**Proteins of laser-captured fascicles from human Achilles tendon, middle-aged donors**

Tendon is built from collagen-rich fascicles held together by a softer interfascicular matrix. The Achilles tendon stores elastic energy during walking and running. Fascicle regions were laser-microdissected from thin longitudinal sections of Achilles tendons taken post-mortem or from amputated limbs of donors aged 31 to 58, and their proteins identified by label-free LC-MS/MS.

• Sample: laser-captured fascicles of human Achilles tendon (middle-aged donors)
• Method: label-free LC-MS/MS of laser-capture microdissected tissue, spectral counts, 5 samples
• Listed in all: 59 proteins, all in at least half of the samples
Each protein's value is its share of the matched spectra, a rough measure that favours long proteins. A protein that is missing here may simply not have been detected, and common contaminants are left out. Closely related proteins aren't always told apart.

gene	name	amount (%)	found in
COL6A3	Collagen alpha-3(VI) chain	9.8	5/5
COL1A1	Collagen alpha-1(I) chain	9	5/5
ALB	Albumin	7.5	5/5
COL1A2	Collagen alpha-2(I) chain	7.1	5/5
COMP	Cartilage oligomeric matrix protein	7	5/5
COL12A1	Collagen alpha-1(XII) chain	6.1	5/5
DCN	Decorin	4.3	5/5
CILP	Cartilage intermediate layer protein 1	3.3	5/5
VIM	Vimentin	3.2	5/5
COL6A2	Collagen alpha-2(VI) chain	3.1	5/5
TF	Serotransferrin	2.8	5/5
PRELP	Prolargin	2.4	5/5
FMOD	Fibromodulin	2.1	5/5
CILP2	Cartilage intermediate layer protein 2	2	5/5
LUM	Lumican	2	5/5
COL6A1	Collagen alpha-1(VI) chain	2	5/5
MMP3	Stromelysin-1	1.9	5/5
COL3A1	Collagen alpha-1(III) chain	1.4	5/5
FBN1	Fibrillin-1	1.3	5/5
FN1	Fibronectin	1.3	5/5
CLU	Clusterin	1.2	5/5
BGN	Biglycan	1.2	5/5
IGHA1	Immunoglobulin heavy constant alpha 1	0.96	4/5
SERPINA1	Alpha-1-antitrypsin	0.96	5/5
ACTB	Actin, cytoplasmic 1	0.93	5/5
APCS	Serum amyloid P-component	0.86	5/5
MYOC	Myocilin	0.8	5/5
IGHG2	Immunoglobulin heavy constant gamma 2	0.79	5/5
P0DOX5	Immunoglobulin gamma-1 heavy chain	0.71	5/5
P0DOX7	Immunoglobulin kappa light chain	0.67	5/5
PLA2G2A	Phospholipase A2, membrane associated	0.65	5/5
THBS4	Thrombospondin-4	0.61	4/5
OGN	Mimecan	0.5	4/5
ANXA5	Annexin A5	0.49	4/5
AMBP	Protein AMBP	0.48	4/5
THBS1	Thrombospondin-1	0.45	4/5
VTN	Vitronectin	0.44	4/5
HBB	Hemoglobin subunit beta	0.43	4/5
ANXA1	Annexin A1	0.39	3/5
ANXA2	Annexin A2	0.38	4/5
H4C1	Histone H4	0.38	5/5
LMNA	Prelamin-A/C	0.36	4/5
GSN	Gelsolin	0.31	4/5
P0DOX8	Immunoglobulin lambda-1 light chain	0.3	3/5
HP	Haptoglobin	0.25	3/5
S100A6	Protein S100-A6	0.24	4/5
GAPDH	Glyceraldehyde-3-phosphate dehydrogenase	0.23	4/5
ASPN	Asporin	0.22	3/5
PKM	Pyruvate kinase PKM	0.22	4/5
H2AC4/H2AC1	Histone H2A type 1-B/E	0.22	4/5
HBA1	Hemoglobin subunit alpha	0.22	4/5
H3-3A	Histone H3.3	0.22	4/5
FGB	Fibrinogen beta chain	0.17	3/5
LGALS1	Galectin-1	0.14	3/5
LDHA	L-lactate dehydrogenase A chain	0.14	3/5
H2BC5	Histone H2B type 1-D	0.14	3/5
PRDX1	Peroxiredoxin-1	0.14	3/5
TIMP3	Metalloproteinase inhibitor 3	0.14	3/5
LOX	Protein-lysine 6-oxidase	0.14	3/5

Fibrillar collagen I, collagen XII, collagen VI, COMP, CILP and small leucine-rich proteoglycans such as decorin, prolargin, fibromodulin and lumican dominate, as expected for tendon matrix. Plasma proteins such as albumin, transferrin and immunoglobulins are also prominent, reflecting blood and interstitial fluid in the tissue. Elastin is hard to detect by this method without an elastase digestion step, so its absence from the list says little about its content.